Hgh1, Protein HGH1 homolog, Mus musculus

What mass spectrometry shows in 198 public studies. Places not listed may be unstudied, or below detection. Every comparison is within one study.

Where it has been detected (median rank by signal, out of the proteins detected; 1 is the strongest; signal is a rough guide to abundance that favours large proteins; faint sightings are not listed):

- mini-oocytes	no. 1300 of 6000 (1 study)
- immortalized macrophages	no. 1300 of 4900 (1 study)
- Neuro-2a cells	no. 1800 of 6900 (3 studies, 1000 to 3400)
- Ba/F3 cells	no. 1600 of 4900 (3 studies, 1200 to 2100)
- CLU177 cells	no. 1600 of 4100 (1 study)
- mammary tumor cells	no. 1300 of 2700 (1 study)
- neural stem cells	no. 1900 of 6000 (2 studies, 1500 to 2300)
- spermatocytes	no. 2100 of 7000 (1 study)
- morula	no. 1700 of 4300 (2 studies, 1500 to 2000)
- pancreatic cancer organoids	no. 1900 of 5100 (1 study)
- full-grown oocytes	no. 1800 of 4200 (1 study)
- NIH-3T3 cells	no. 2100 of 5800 (4 studies, 2000 to 2600)
- LM3 cells	no. 2100 of 5800 (1 study)
- activated B cells	no. 2500 of 7800 (2 studies, 1700 to 3300)
- embryo	no. 2100 of 5400 (2 studies, 2000 to 2200)
- immortalized bone marrow-derived macrophages	no. 2300 of 6300 (1 study)
- reticulocytes	no. 1300 of 2000 (1 study)
- pancreatic epithelial cells	no. 2100 of 5400 (1 study)
- CD8+ T cells	no. 2400 of 6800 (9 studies, middle half 2200 to 2600)
- NSC-34 cells	no. 2400 of 6300 (1 study)
- embryonic cerebral cortex	no. 2400 of 6200 (2 studies, 1800 to 2900)
- blastocyst	no. 2200 of 5200 (2 studies, 1900 to 2500)
- B16-F10 cells	no. 2600 of 7400 (1 study)
- neocortex	no. 2300 of 5100 (1 study)
- BMA3.1A7 cells	no. 2400 of 5500 (1 study)
- femur	no. 2600 of 6200 (1 study)
- round spermatids	no. 2700 of 7000 (1 study)
- activated CD4+ T cells	no. 2200 of 4600 (2 studies, 1900 to 2600)
- calvaria	no. 2200 of 4600 (1 study)
- Hepa 1-6 cells	no. 3000 of 7800 (1 study)
- forearm bone	no. 2700 of 6400 (1 study)
- preCFU-E bone marrow progenitors	no. 2300 of 4400 (1 study)
- MPC3 cells	no. 1700 of 2500 (1 study)
- head	no. 2600 of 5800 (1 study)
- MutuDC cells	no. 2800 of 6400 (1 study)
- lung adenocarcinoma cells	no. 2600 of 5500 (1 study)
- mIMCD-3 cells	no. 2500 of 5100 (2 studies, 2300 to 2600)
- muscle satellite cells	no. 1800 of 2700 (1 study)
- hematopoietic progenitor cells	no. 2900 of 6600 (1 study)
- oocytes and preimplantation embryos	no. 1800 of 2600 (1 study)
- hepatoma cells	no. 3300 of 8600 (1 study)
- spermatogonia	no. 3100 of 7300 (1 study)
- embryonic fibroblasts	no. 2900 of 6400 (16 studies, middle half 2100 to 3700)
- pelvis	no. 2800 of 6100 (1 study)
- Th2 cells	no. 3100 of 7200 (1 study)
- small cell lung cancer cells	no. 2800 of 5700 (1 study)
- somites	no. 3200 of 7500 (1 study)
- spleen	no. 3300 of 7900 (6 studies, 1900 to 4300)
- anterior presomitic mesoderm	no. 3200 of 7500 (1 study)
- jejunum	no. 3100 of 6700 (2 studies, 2400 to 3700)
- primary myoblasts	no. 2900 of 6000 (1 study)
- late 2-cell embryo	no. 2800 of 5200 (2 studies, 2600 to 2900)
- fibroblasts	no. 3100 of 6400 (2 studies, 2200 to 4000)
- blood progenitor cells	no. 3500 of 8300 (1 study)
- gastruloids	no. 2900 of 5500 (1 study)
- late 1-cell embryo	no. 2800 of 5200 (2 studies, 2700 to 2900)
- bone marrow inflammatory monocytes	no. 3200 of 6700 (1 study)
- ileum	no. 3100 of 6100 (1 study)
- posterior presomitic mesoderm	no. 3400 of 7400 (1 study)
- RAW264.7 cells	no. 3000 of 5700 (2 studies, 2800 to 3200)
- Hoxb8 progenitor cells	no. 2700 of 4800 (1 study)
- oocytes	no. 2400 of 3700 (3 studies, 2400 to 3500)
- pancreatic cancer cells	no. 3400 of 7100 (1 study)
- lymph node T cells	no. 3400 of 7000 (1 study)
- N9 microglia	no. 3200 of 6300 (1 study)
- retinal progenitor cells	no. 2800 of 4700 (1 study)
- embryonic stem cells	no. 3100 of 5700 (16 studies, middle half 2600 to 3500)
- cytotoxic T cells	no. 3400 of 6600 (5 studies, 2100 to 3700)
- T cells	no. 3600 of 7400 (1 study)
- BV-2 cells	no. 3300 of 6200 (3 studies, 2300 to 5000)
- γδT17 cells	no. 3300 of 6100 (1 study)
- kidney tubules	no. 3400 of 6600 (1 study)
- colon epithelial cells	no. 3400 of 6200 (2 studies, 1800 to 4900)
- C2C12 cells	no. 3300 of 6100 (2 studies, 2200 to 4500)
- lung tumor	no. 3200 of 5500 (1 study)
- MII oocytes	no. 3100 of 5200 (2 studies, 3000 to 3200)
- thymus	no. 3800 of 7800 (3 studies, 2200 to 4400)
- kidney medullary cells	no. 2800 of 4200 (1 study)
- J774A.1 cells	no. 3300 of 5900 (1 study)
- primary neurons	no. 4100 of 9200 (1 study)
- mast cells	no. 3500 of 6600 (1 study)
- CGR8 cells	no. 3400 of 6000 (1 study)
- naive CD4+ T cells	no. 2900 of 4500 (1 study)
- proximal colon	no. 3400 of 5900 (1 study)
- CD4+ T cells	no. 3700 of 7100 (5 studies, 3000 to 4100)
- distal colon	no. 3400 of 6000 (1 study)
- ML-1 cells	no. 3700 of 7000 (1 study)
- B16 cells	no. 3300 of 5600 (1 study)
- AML cells	no. 3400 of 5600 (1 study)
- iKras PDAC cells	no. 3200 of 5100 (1 study)
- glomerulus	no. 3600 of 6300 (1 study)
- midbrain	no. 3200 of 5100 (1 study)
- pluripotent stem cells	no. 3800 of 7000 (1 study)
- gonadal adipose tissue	no. 3700 of 6400 (1 study)
- testis	no. 4200 of 8400 (3 studies, 3900 to 6300)
- cardiac outflow tract	no. 3600 of 6200 (1 study)
- cortical astrocytes	no. 3700 of 6500 (1 study)
- stomach	no. 3900 of 7100 (1 study)
- striatum	no. 3300 of 5100 (1 study)
- pancreatic islets	no. 4300 of 8500 (2 studies, 3600 to 4900)
- bone marrow	no. 4000 of 7600 (2 studies, 3100 to 5000)
- colon	no. 4600 of 9400 (2 studies, 3600 to 5500)
- cortical neurons	no. 3900 of 6900 (3 studies, 3400 to 5100)
- liver	no. 4100 of 7100 (15 studies, middle half 3300 to 4700)
- IMG microglial cells	no. 4300 of 7700 (2 studies, 3900 to 4700)
- intestine	no. 4300 of 7800 (2 studies, 3800 to 4800)
- B cells	no. 4100 of 7000 (2 studies, 3800 to 4400)
- hippocampus	no. 4100 of 6800 (3 studies, 2600 to 4700)
- hepatocytes	no. 3800 of 5900 (2 studies, 2500 to 5200)
- large intestine	no. 4500 of 7300 (1 study)
- pancreas	no. 4500 of 7400 (2 studies, 3800 to 5200)
- splenic red pulp macrophages	no. 4200 of 6400 (1 study)
- kidney	no. 4900 of 8700 (2 studies, 3600 to 6200)
- E0771 cells	no. 4100 of 6000 (1 study)
- podocytes	no. 4600 of 7400 (1 study)
- adipose tissue	no. 4500 of 6500 (1 study)
- subcutaneous white adipose tissue	no. 4700 of 7100 (2 studies, 3900 to 5500)
- peritoneal macrophages	no. 4600 of 6800 (1 study)
- small intestine	no. 4700 of 6900 (1 study)
- ovary	no. 5100 of 7900 (1 study)
- spinal cord stem cell cultures	no. 5200 of 7700 (1 study)
- brain	no. 5500 of 8300 (3 studies, 5000 to 6500)
- MIN6 cells	no. 5600 of 8300 (1 study)
- lung	no. 5800 of 8400 (3 studies, 4700 to 6200)
- glomeruli	no. 6400 of 9700 (1 study)

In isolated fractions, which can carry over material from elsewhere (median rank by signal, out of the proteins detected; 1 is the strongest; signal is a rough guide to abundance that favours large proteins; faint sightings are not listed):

- bone marrow, cytoplasm	no. 1700 of 7300 (1 study)

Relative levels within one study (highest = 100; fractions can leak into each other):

- morula 100, blastocyst 78, 8-cell embryo 73, 4-cell embryo 69, down to MII oocytes 47
- fractions of neural stem cells: cytosol 100, whole 58, nucleus 14

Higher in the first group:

- LPS + IL-4 stimulation vs naive, in primary B cells from mouse lymph nodes, activated in culture: 2.1× (n=3)
- activated vs naive, in primary B cells from mouse lymph nodes: 2.2× (n=3)
- anti-CD40 (40 h) vs naive, in B cells purified from lymph nodes of adult C57BL/6 mice: 1.7× (n=3)
- anti-CD40 + IL-4 (40 h) vs naive, in B cells purified from lymph nodes of adult C57BL/6 mice: 1.6× (n=3)
- anti-IgM (40 h) vs naive, in B cells purified from lymph nodes of adult C57BL/6 mice: 2.1× (n=3)
- anti-IgM + anti-CD40 (40 h) vs naive, in B cells purified from lymph nodes of adult C57BL/6 mice: 2.3× (n=3); this study has 2 more such comparisons
- leukemia with heterozygous mutant IL7R vs control pro/pre-B cells, in sorted CD45-intermediate B220-intermediate IgM-negative pro- and pre-B cell precursors from bone marrow of mice: 1.6× (n=3)
- leukemia with homozygous mutant IL7R vs control pro/pre-B cells, in sorted CD45-intermediate B220-intermediate IgM-negative pro- and pre-B cell precursors from bone marrow of mice: 1.5× (n=3)
- CD3/CD28 activation for 24 h vs non-stimulated, empty vector, in primary CD4+ T cells from mice transduced with an empty vector: 1.7× (n=4)
- 48 h of epiblast-like cell induction vs untreated, in mouse embryonic stem cells (E14TG2a) differentiated towards epiblast-like cells: 2.9× (n=4)
- 72 h of epiblast-like cell induction vs untreated, in mouse embryonic stem cells (E14TG2a) differentiated towards epiblast-like cells: 3.1× (n=4)
- serum/LIF steady state vs 2iL ground state, in mouse E14Tg2a embryonic stem cells: 2.2× (n=3)
- epiblast-like stem cells (72 h) vs 2iL ground state, in mouse E14Tg2a embryonic stem cells: 1.9× (n=3)
- 2iL to serum/LIF for 3 days vs 2iL, in mouse E14Tg2a embryonic stem cells: 1.8× (n=3)
- 2iL to serum/LIF for 7 days vs 2iL, in mouse E14Tg2a embryonic stem cells: 1.9× (n=3)
- epiblast-like cells (48 h differentiation) vs naive embryonic stem cells, both wild type, in epiblast-like cells differentiated for 48 h from mouse J1 embryonic stem cells vs naive mouse J1 embryonic stem cells cultured in 2i/LIF: 2× (n=3)
- 48 h vs 0 h, in mouse embryonic stem cell-derived gastruloids: 1.9× (n=3)
- 72 h vs 0 h, in mouse embryonic stem cell-derived gastruloids: 2.3× (n=3)
- 96 h vs 0 h, in mouse embryonic stem cell-derived gastruloids: 2.2× (n=3)
- 120 h vs 0 h, in mouse embryonic stem cell-derived gastruloids: 2× (n=3)
- wild-type Citrobacter rodentium infection vs uninfected, in intestinal epithelial cells isolated from the colon of mice: 1.6× (n=2)
- ethanol vs untreated, in wild-type cells, in mouse kidney medullary (KM) cells: 3.1× (n=3)
- hepatocyte-specific Atg7 knockout vs control, in cytoplasmic fraction of livers from 3-month-old C57BL/6 mice: 3.4×
- IL-4 and IL-33 vs untreated, in cultured primary mouse mast cells: 1.6× (n=4)
- low arginine vs normal arginine medium, both with DMSO, in mouse MBEC4 brain microvascular endothelial cells: 1.7× (n=3)
- low arginine vs normal arginine medium, both with GCN2iB, in mouse MBEC4 brain microvascular endothelial cells: 1.6× (n=3)
- 4F mini-oocytes (day 21) vs in vivo fully grown oocytes, in oocyte-like cells (mini-oocytes) induced in culture from mouse embryonic stem cells vs fully grown oocytes collected from ovaries of mice: 2× (n=3)
- 8F mini-oocytes (day 21) vs in vivo fully grown oocytes, in oocyte-like cells (mini-oocytes) induced in culture from mouse embryonic stem cells vs fully grown oocytes collected from ovaries of mice: 2.3× (n=3)
- valinomycin vs vehicle, in mouse NIH-3T3 fibroblasts: quantified only in Valinomycin (n=3)
- postnatal day 5 vs day 2, in oocytes isolated from mouse ovaries: 2× (n=6)
- siRNA knockdown vs negative control siRNA, in cultured NG2-positive pericytes from mouse skin: 1.5× (n=3)
- young plasma sEV injection vs PBS injection, in testis of 21-month-old male C57BL/6J mice: 1.6× (n=4)

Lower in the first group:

- Myc knockout vs control, in splenic follicular B cells from mice, sorted and activated in culture with anti-IgM and IL-4 for 24 h: 2.1× (n=3)
- quizartinib (24 h) vs untreated, in mouse Ba/F3 cells expressing FLT3-ITD with the insertion in the juxtamembrane domain: 1.6× (n=4)
- mTOR inhibitor (2 days) vs normal E4.5, in single pre-implantation mouse embryos: 1.5× (n=5)
- Compound 27 Elovl1 inhibitor (7 days) vs vehicle, in membrane fraction of bone marrow cells from INR leukemic mice co-cultured with bone marrow endothelial cells: 2.1× (n=3)
- FOXK1 overexpression vs empty vector, both activated with CD3/CD28 for 48 h, in primary CD4+ T cells from mice transduced with a Foxk1 vector vs primary CD4+ T cells from mice transduced with an empty vector: 1.5× (n=4)
- dTAG-V1 (24 h) vs DMSO, in ZFP143-FKBP knock-in E14 mouse embryonic stem cells: 1.7× (n=4)
- Elp3 knockout vs control, both with 50 nM rapamycin, in mouse EPP2 pancreatic cancer cells with doxycycline-induced Cas9: 1.5× (n=5)
- 50 nM rapamycin (40 h) vs DMSO in Ctu1 knockout cells, in mouse EPP2 pancreatic cancer cells with doxycycline-induced Cas9: 1.6× (n=5)
- 50 nM rapamycin (40 h) vs DMSO in Elp3 knockout cells, in mouse EPP2 pancreatic cancer cells with doxycycline-induced Cas9: 1.5× (n=5)
- 6-AN/Cys@ZIF-8 (24 h) vs untreated, in mouse Hepa1-6 hepatoma cells: 1.6× (n=4)
- day 4 neutrophils vs day 0 progenitors, control cells, in neutrophils differentiated from mouse Hoxb8 cells for 4 days vs mouse Hoxb8 cell-derived progenitors, before differentiation: 3.4× (n=3)
- differentiated enterocyte-like state (Wnt inhibition with IWP-2) vs crypt-like state (Wnt stimulation with CHIR99021), in mini-gut organoids grown from mouse Lgr5+ intestinal stem cells in Matrigel: 2.1× (n=3)
- differentiated (Wnt inhibition, IWP-2) vs crypt-like (Wnt stimulation, CHIR99021), in mini-gut organoids grown in Matrigel from mouse Lgr5+ intestinal stem cells: 2.1× (n=3)
- 4 weeks vs 1 week of age, in kidney of C57BL/6J mice: 2.1× (n=10)
- tirapazamine-resistant subline (kept in 5 µM tirapazamine) vs parental line, in mouse MH22a hepatoma cells: 1.3× (n=3)
- CpG vs mock, in MutuDC dendritic cell line from mouse: 1.5× (n=3)
- postnatal day 15 vs day 10, in oocytes isolated from mouse ovaries: 2.1× (n=6)
- zygotene vs leptotene spermatocytes, in sorted male germ cells from mouse testis: 1.8× (n=3)
- 4 weeks vs 1 week of age, in spleen of C57BL/6J mice: 1.6× (n=10)

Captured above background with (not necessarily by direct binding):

- 10 µM sterculic acid vs vehicle, no LPS, in streptavidin pull-downs of biotin-tetrazine clicked proteins from mouse DC2.4 dendritic cells: 4.1× (n=3)
- 10 µM sterculic acid vs vehicle, both after 100 ng/mL LPS for 24 h, in streptavidin pull-downs of biotin-tetrazine clicked proteins from mouse DC2.4 dendritic cells: 3.2× (n=3)

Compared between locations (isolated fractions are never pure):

- liver vs brain, in Mus musculus: 1.4× higher (n=2)
- nucleus vs whole cell input, in mouse neural stem cells: 4.2× lower (n=4)
- nucleus vs cytosol, in mouse neural stem cells: 7.4× lower (n=4)
- preCFU-E vs preMegE, both wild type, in Mus musculus: 2.5× higher (n=3)